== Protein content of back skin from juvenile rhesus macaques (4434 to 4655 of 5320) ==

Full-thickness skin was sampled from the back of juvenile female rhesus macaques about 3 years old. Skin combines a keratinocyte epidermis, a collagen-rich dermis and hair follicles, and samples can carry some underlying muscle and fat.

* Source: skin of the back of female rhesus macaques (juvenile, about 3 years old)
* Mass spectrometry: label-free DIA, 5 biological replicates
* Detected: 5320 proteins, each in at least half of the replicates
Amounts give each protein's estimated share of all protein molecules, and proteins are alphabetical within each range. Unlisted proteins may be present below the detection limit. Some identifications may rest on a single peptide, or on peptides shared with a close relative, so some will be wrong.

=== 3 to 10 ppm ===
id	accession	name
A0A0H4LFI5	A0A0H4LFI5	Immunglobulin light chain variable region
A0A1D5Q1H1	A0A1D5Q1H1	
A0A1D5Q1L5	A0A1D5Q1L5	
A0A1D5Q4K9	A0A1D5Q4K9	
A0A1D5Q8D4	A0A1D5Q8D4	
A0A1D5QB22	A0A1D5QB22	
A0A1D5QC65	A0A1D5QC65	
A0A1D5QEQ1	A0A1D5QEQ1	
A0A1D5QGJ6	A0A1D5QGJ6	
A0A1D5QHN1	A0A1D5QHN1	
A0A1D5QIT6	A0A1D5QIT6	
A0A1D5QMP9	A0A1D5QMP9	
A0A1D5QNU0	A0A1D5QNU0	
A0A1D5QQ60	A0A1D5QQ60	
A0A1D5QV07	A0A1D5QV07	
A0A1D5QZN6	A0A1D5QZN6	
A0A1D5R0N2	A0A1D5R0N2	
A0A1D5R0Y5	A0A1D5R0Y5	
A0A1D5R561	A0A1D5R561	
A0A1D5R7L4	A0A1D5R7L4	
A0A1D5RCQ1	A0A1D5RCQ1	
A0A1D5RCY5	A0A1D5RCY5	
A0A1D5RFW5	A0A1D5RFW5	
A0A1D5RG25	A0A1D5RG25	
A0A1D5RHZ6	A0A1D5RHZ6	
A0A1D5RJM9	A0A1D5RJM9	
AAAS	A0A1D5Q9T4	Aladin WD repeat nucleoporin
ABCC1	F6WW02	Multidrug resistance-associated protein 1
ABCF3	A0A1D5QXH3	ATP binding cassette subfamily F member 3
ACAP2	A0A1D5QU57	Arf-GAP with coiled-coil, ANK repeat and PH domain-containing protein
ACSF3	A0A1D5R2V4	Malonate--CoA ligase ACSF3, mitochondrial
AGO2	A0A1D5Q8I3	Protein argonaute-2
ANKS1A	A0A1D5QT67	Ankyrin repeat and SAM domain-containing protein 1A
APTX	F7C3I2	Aprataxin
ARFGAP3	A0A1D5QH88	ADP-ribosylation factor GTPase-activating protein 3
ASPA	F7DR53	Aspartoacylase
ATXN10	A0A1D5R2R8	Ataxin-10
AVIL	F7GJN7	Advillin
AXL	A0A1D5Q330	Tyrosine-protein kinase receptor UFO
BABAM2	F7BAG5	BRISC and BRCA1-A complex member 2
BAD	A0A1D5QBW1	BCL2 associated agonist of cell death
BPNT2	F7FZ79	Golgi-resident adenosine 3',5'-bisphosphate 3'-phosphatase
BRD1	F6YK10	Bromodomain containing 1
BTAF1	A0A1D5Q9F4	B-TFIID TATA-box binding protein associated factor 1
CACNA1S	F7HPW3	Voltage-dependent L-type calcium channel subunit alpha
CACNB1	F7A9P7	Voltage-dependent L-type calcium channel subunit beta-1
CALHM5	F6SXK2	Calcium homeostasis modulator family member 5
CCDC186	G7N162	CTCL tumor antigen L14-2
CCDC25	F7FV07	Coiled-coil domain-containing protein 25
CD276	F7G5V3	CD276 antigen
CDC73	F7AJ74	Parafibromin
CDK6	F7E5V8	cyclin-dependent kinase
CLSTN1	F7HLC4	Beta-catenin-interacting protein 1
CMYA5	A0A1D5Q1E3	Cardiomyopathy-associated protein 5
CNOT6L	A0A1D5RAR7	poly(A)-specific ribonuclease
COG6	A0A1D5R8J2	Conserved oligomeric Golgi complex subunit 6
COLEC12	A0A1D5R904	Collectin-12
COX16	A0A1D5R1G0	Cytochrome c oxidase assembly protein COX16 homolog, mitochondrial
CPEB4	A0A1D5R7M6	Cytoplasmic polyadenylation element binding protein 4
CPSF2	F6YTM3	Cleavage and polyadenylation specificity factor subunit 2
CPT1B	A0A1D5Q7X3	Carnitine O-palmitoyltransferase 1, muscle isoform
CTCF	G7NQ61	Transcriptional repressor CTCF
CTDP1	A0A1D5QYC2	RNA polymerase II subunit A C-terminal domain phosphatase
CWF19L1	F6X973	CWF19-like protein 1
CYP39A1	A0A1D5Q402	Cytochrome P450 family 39 subfamily A member 1
DGKZ	A0A1D5QBS3	Diacylglycerol kinase
DNMT1	A0A1D5RKS1	DNA (cytosine-5)-methyltransferase
EEFSEC	F6VIS9	Selenocysteine-specific elongation factor
EGK_02151	G7MFR9	ATP-binding cassette sub-family B member 10, mitochondrial
EGK_03470	F7A7R3	Complex 1 LYR protein domain-containing protein
EGK_05269	G7N9Y0	40S ribosomal protein S12
EGK_05833	G7NBJ3	triacylglycerol lipase
EGK_07184	G7NF66	1-acyl-sn-glycerol-3-phosphate acyltransferase
EGK_07223	G7NF91	Retinoic acid receptor RXR
EGK_08266	G7NJ26	RNA demethylase ALKBH5
EGK_08981	G7NGQ0	Lethal giant larvae homologue 2 domain-containing protein
EGK_09382	G7NJG0	Bis(monoacylglycero)phosphate synthase CLN5
EGK_11528	G7MKZ5	Acyl-coenzyme A oxidase
EGK_11560	G7ML26	Protein kinase C delta type
EGK_11933	G7MJD2	Carboxylic ester hydrolase
EGK_12150	G7MJY6	3-oxoacyl-[acyl-carrier-protein] synthase, mitochondrial
EGK_15245	G7MQ38	Nesprin-1
EGK_15285	G7MQ74	Protein LTV1 homolog
EGK_18289	G7MYA9	Protein farnesyltransferase subunit beta
EGK_18884	G7MZ70	Ankyrin-1
EGK_20222	G8F144	Ig-like domain-containing protein
ELP2	H9ZAT1	Elongator complex protein 2
EMC3	G7MKR4	ER membrane protein complex subunit 3
ENPP1	F7GPN9	Ectonucleotide pyrophosphatase/phosphodiesterase family member 1
ENTPD3	F6XK13	Ectonucleoside triphosphate diphosphohydrolase 3
EPHA2	A0A1D5QYU6	Ephrin type-A receptor 2
ERBB2	A0A1D5QYY4	Receptor protein-tyrosine kinase
ERO1A	A0A1D5QIC4	ERO1-like protein alpha
EXOSC5	F7CTF5	Exosome complex component RRP46
F6PIR9	F6PIR9	
F6SN44	F6SN44	
F6SZB1	F6SZB1	
F6TB74	F6TB74	
F6U181	F6U181	
F6U9S4	F6U9S4	
F6WRV0	F6WRV0	
F7CVA5	F7CVA5	
F7G4E9	F7G4E9	
F7GAS4	F7GAS4	
F7GGT6	F7GGT6	
F7GVL8	F7GVL8	
F7GXP6	F7GXP6	
F7HN06	F7HN06	
FAM50B	G7MQH3	Family with sequence similarity 50 member B
FARP1	G7NJI7	FERM, ARHGEF and pleckstrin domain-containing protein 1
FCHO2	F6Q426	F-BAR domain only protein 2
FCSK	F7EJR2	L-fucose kinase
FGFR1	A0A1D5R2V9	Fibroblast growth factor receptor
FHOD1	A0A1D5QT42	Formin homology 2 domain containing 1
FRK	F7G2C9	Tyrosine-protein kinase
FZD1	I2CXQ4	Frizzled-1
GALNT2	A0A1D5RIQ7	Polypeptide N-acetylgalactosaminyltransferase
GGACT	F7GFS1	Gamma-glutamylaminecyclotransferase
GOLGA5	F6U7C5	Golgin subfamily A member 5
GOLT1B	A0A1D5R1M2	Golgi transport 1B
GPATCH8	F7E7J7	G-patch domain containing 8
GTF3C1	F7HDU0	Ral transcription factor IIIC subunit 1
HAMP	F6WA25	Hepcidin antimicrobial peptide
HEATR1	F6UEU7	HEAT repeat-containing protein 1
HECA	F6U5H3	Hdc homolog, cell cycle regulator
HHATL	A0A1D5QWP5	Coiled-coil domain containing 13
HK3	G7MU33	Hexokinase-3
HPGD	F6U1R8	15-hydroxyprostaglandin dehydrogenase [NAD(+)]
I0FV76	I0FV76	
ICOSLG	A0A1D5Q2R9	ICOS ligand
IKBKB	F6SHB2	Inhibitor of nuclear factor kappa B kinase subunit beta
INTS8	A0A1D5QFZ8	Integrator complex subunit 8
JPT1	F6W1B9	Jupiter microtubule associated homolog 1
JUND	A0A1D5R6J9	Transcription factor JunD
KCTD1	A0A1D5R8H4	BTB domain-containing protein
KEAP1	G7NL03	Kelch-like ECH-associated protein 1
KIF13A	F7G1S8	Kinesin family member 13A
LAMC3	F7B9R3	Laminin subunit gamma-3
LBP	F6T094	Lipopolysaccharide-binding protein
LIG3	F6S760	DNA ligase
LMAN2L	F7D7Z6	Lectin, mannose binding 2 like
LOC708660	F7HMW4	Fatty-acid amide hydrolase 1
LPCAT2	A0A1D5Q5F4	Lysophosphatidylcholine acyltransferase 2
MARCHF5	F6QQS0	E3 ubiquitin-protein ligase MARCHF5
MASP1	A0A1D5QPY1	Mannan-binding lectin serine protease 1
MICAL3	A0A1D5Q5P4	F-actin monooxygenase
MMRN2	F7H4X6	Multimerin-2
MRPL34	F6YJR8	Large ribosomal subunit protein bL34m
MTMR9	G7N0I0	Myotubularin-related protein 9
MYCBP2	A0A1D5QMF9	E3 ubiquitin-protein ligase MYCBP2
MYO19	F7HT21	Unconventional myosin-XIX
MYO6	A0A1D5QGD8	Unconventional myosin-VI
MZT2B	F7FMB4	Mitotic spindle organizing protein 2B
NCDN	F7GQH7	Neurochondrin
NECAP1	F7DZS2	Adaptin ear-binding coat-associated protein 1
NEU1	F7EZS0	Sialidase-1
NF1	A0A1D5QDG6	Neurofibromin
NOC2L	F7ANR7	NOC2 like nucleolar associated transcriptional repressor
NR2C2AP	F7G516	Nuclear receptor 2C2-associated protein
NTMT1	F7HMB4	N-terminal Xaa-Pro-Lys N-methyltransferase 1
NUBPL	A0A1D5R8A7	Iron-sulfur cluster transfer protein NUBPL
PALM2AKAP2	F7HG45	PALM2 and AKAP2 fusion
PCM1	F6S5H4	Pericentriolar material 1
PDS5B	A0A1D5QBR0	PDS5 cohesin associated factor B
PHLDA3	H9EPX0	Pleckstrin homology-like domain family A member 3
PIK3R1	F7BZL6	Phosphatidylinositol 3-kinase regulatory subunit alpha
PKN1	A0A1D5QRX5	Serine/threonine-protein kinase N1
PLA2G4B	F7HAF3	Phospholipase A2
PPP1R8	F7E1T5	Nuclear inhibitor of protein phosphatase 1
PPP2R5C	A0A1D5QEW6	Serine/threonine-protein phosphatase 2A 56 kDa regulatory subunit
PPP6R1	F7AF94	Protein phosphatase 6 regulatory subunit 1
PSMG1	F6TGK5	Proteasome assembly chaperone 1
PTPN6	A0A1D5RL08	Tyrosine-protein phosphatase non-receptor type
PUM1	F7GNR4	Pumilio homolog 1
RAB24	G7MU36	Ras-related protein Rab-24
RAB3D	A0A1D5R9N2	Ras-related protein Rab-3
RAB8A	F7AVY7	small monomeric GTPase
RALGAPA1	F7G7T2	Ral GTPase activating protein catalytic subunit alpha 1
RBBP5	A0A1D5QC74	Retinoblastoma-binding protein 5
RBBP6	F7AM24	E3 ubiquitin-protein ligase RBBP6
RBPMS	F6YR70	RNA binding protein, mRNA processing factor
RCOR3	A0A1D5R2W6	REST corepressor 3
RETREG3	A0A1D5R964	Reticulophagy regulator family member 3
RIOX1	F6YUZ8	Bifunctional lysine-specific demethylase and histidyl-hydroxylase
RIPK1	F6THC2	Receptor-interacting serine/threonine-protein kinase 1
RMND1	F7H660	Required for meiotic nuclear division 1 homolog
RNF40	F7HL62	E3 ubiquitin protein ligase
RSRC1	F7C7K4	Arginine and serine rich coiled-coil 1
RTF1	F6SCU9	RNA polymerase-associated protein RTF1 homolog
SCARF2	F7HGC9	Kelch-like protein 22
SDCBP	A0A1D5RHP0	Syndecan binding protein
SEPTIN6	F6TJ60	Septin
SLC17A5	G7MPQ9	Sialin
SLC7A1	F7F495	High affinity cationic amino acid transporter 1
SNRNP27	F6S452	U4/U6.U5 small nuclear ribonucleoprotein 27 kDa protein
STAT2	A0A1D5RB61	Signal transducer and activator of transcription
STX6	A0A1D5QLN2	Syntaxin 6
SUFU	F7FM83	Suppressor of fused homolog
SUSD2	H9H481	Sushi domain containing 2
TAF5	F7C0P5	Transcription initiation factor TFIID subunit 5
TAF9B	F6SFX7	TATA-box binding protein associated factor 9b
TCIRG1	F7EFJ0	V-type proton ATPase subunit a
THRSP	F7HK82	Thyroid hormone responsive
TMTC3	F6VRM2	Protein O-mannosyl-transferase TMTC3
TMX3	A0A1D5QES2	Protein disulfide-isomerase TMX3
TP53BP2	F6TIN7	Tumor protein p53 binding protein 2
TP63	F7FN59	Cellular tumor antigen p53
TRAPPC8	F7DHT0	Trafficking protein particle complex subunit 8
TTC9C	F7CM49	Tetratricopeptide repeat protein 9C
UBE3C	F7HH21	Ubiquitin-protein ligase E3C
UBR7	F6XGW3	Putative E3 ubiquitin-protein ligase UBR7
USP16	F6VN92	Ubiquitin carboxyl-terminal hydrolase 16
USP40	F6VY50	Ubiquitin carboxyl-terminal hydrolase 40
VPS35L	A0A1D5QJC8	VPS35 endosomal protein-sorting factor-like
VPS37C	F6V5N7	VPS37C subunit of ESCRT-I
VPS53	A0A1D5RFY2	Vacuolar protein sorting-associated protein 53 homolog
WDR3	F6WR72	WD repeat-containing protein 3
WDR36	A0A1D5QYT3	WD repeat domain 36
WDR41	A0A1D5QT46	WD repeat-containing protein 41
WDR43	F6XGL8	WD repeat-containing protein 43
WDR47	F7H654	WD repeat domain 47
ZW10	F7GVG6	Centromere/kinetochore protein zw10 homolog